Os05g0125500 Isovaleryl-CoA dehydrogenase, mitochondrial, Oryza sativa

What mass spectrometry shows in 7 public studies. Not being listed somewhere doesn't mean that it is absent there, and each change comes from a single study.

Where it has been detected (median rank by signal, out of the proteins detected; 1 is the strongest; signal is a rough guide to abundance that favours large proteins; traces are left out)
  seedling | #430 of 4200 (1 study)
  shoot (Oryza sativa with Rhizoctonia solani) | #800 of 4300 (1 study)
  shoot | #890 of 4300 (1 study)
  cultured cells | #600 of 1900 (1 study)
  leaf | #1400 of 7700 (4 studies, 650 to 5300)
  seed | #2900 of 6000 (1 study)

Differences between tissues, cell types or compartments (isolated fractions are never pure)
  Oryza sativa; seed vs leaf: 4.2-fold lower (n=3)